**HAGHL (Hydroxyacylglutathione hydrolase-like protein), Homo sapiens**

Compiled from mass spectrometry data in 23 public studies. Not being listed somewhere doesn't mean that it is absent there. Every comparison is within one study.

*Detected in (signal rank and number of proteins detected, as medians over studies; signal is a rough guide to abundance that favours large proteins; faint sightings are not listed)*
* perirhinal cortex	no. 2300 of 4900 (1 study)
* cultured cancer cells	no. 3300 of 8300 (1 study)
* prefrontal cortex	no. 3700 of 8500 (1 study)
* CA1 region of hippocampus	no. 3100 of 5300 (1 study)
* PEO1 cells	no. 3900 of 6300 (1 study)
* MCF7 cells	no. 4000 of 5900 (1 study)
* 22Rv1 cells	no. 4500 of 7300 (1 study)
* K029A cells	no. 4400 of 6600 (1 study)
* microglia	no. 4800 of 7200 (1 study)
* MV4-11 cells	no. 4900 of 7400 (1 study)
* MCF7 and T47D cells	no. 5000 of 7400 (1 study)
* LS180 cells	no. 7300 of 11000 (1 study)

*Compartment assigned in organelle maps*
* cytosol, including cytoskeleton	HCC827 cells

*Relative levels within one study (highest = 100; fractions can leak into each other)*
* pleura cancer cell lines 100, prostate cancer cell lines 93, stomach cancer cell lines 84, haematopoietic and lymphoid cancer cell lines 81, down to bone cancer cell lines 24
* LCC2 cells 100, SK-BR-3 cells 90, HCC1569 cells 87, MCF7 cells 73, down to BT-549 cells 42
* T47D cells 100, MCF7 cells 79, MDA-MB-157 cells 70, HCC38 cells 60, down to CAL-51 cells 35
* MHH-CALL-2 cells 100, NALL-1 cells 97, KOPN-8 cells 83, Kasumi-10 cells 80, down to MOLT-13 cells 12

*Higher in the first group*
* primary B cells isolated from human peripheral blood and cultured | EBV infection (2 days) vs uninfected | 1.9× (n=3)
* proliferative early-passage human IMR90 lung fibroblasts | Inflachromene (5 days) vs untreated | quantified only in Inflachromene (n=3)
* human PC3 cells | compound T (48 h) vs DMSO | 2.1× (n=3)
* human ReNcell neural stem cells differentiated into neurons | day 8 vs day 0 of neuronal induction, 2D culture | 2.1× (n=2)
* human ReNcell neural stem cells differentiated into neurons | day 18 vs day 0 of neuronal induction, 2D culture | 2.3× (n=2)

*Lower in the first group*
* human K029A melanoma cells | chronic BRAF-inhibitor resistant vs parental, both DMSO-treated | 4.6× (n=3)
* human MCF7 breast cancer cells | tamoxifen-resistant (TAMR) vs parental, both serum-starved and unstimulated | 2.2× (n=3)
* human MCF7 breast cancer cells | tamoxifen-resistant (TAMR) cells with 4-hydroxytamoxifen vs parental cells in normal medium | 2.3× (n=3)
* in vitro polarized macrophages derived from blood monocytes of healthy donors | M1 polarization (LPS + IFN-gamma) vs M2 polarization (IL-4 + IL-13) | quantified only in M2 macrophages (n=3)
* human PSN1 pancreatic cancer cells | JNJ-64619178 plus indisulam (96 h) vs DMSO | 2.1× (n=8)
* human induced pluripotent stem cell-derived retinal pigment epithelium monolayers | 12 h after enzymatic dissociation vs undissociated monolayer | 1.4× (n=3)